Caenorhabditis elegans T19C3.2 Uncharacterized protein T19C3.2

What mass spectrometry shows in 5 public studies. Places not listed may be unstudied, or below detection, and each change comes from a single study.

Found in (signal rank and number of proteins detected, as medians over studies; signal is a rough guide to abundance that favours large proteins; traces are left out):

* L4 larva; rank 2200 of 6000 (1 study)
* young adult; rank 2700 of 4900 (1 study)
* whole animal; rank 3000 of 4300 (1 study)

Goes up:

* whole daf-2(e1370) mutant Caenorhabditis elegans larvae; L3 larvae (exiting dauer) vs dauer larvae: quantified only in L3 larva (n=3)
* whole 4-day-old adult Caenorhabditis elegans EG1285 unc-47p::GFP GABAergic reporter worms; 200 µg/mL silica nanoparticles vs water mock control: quantified only in silica NPs (n=6)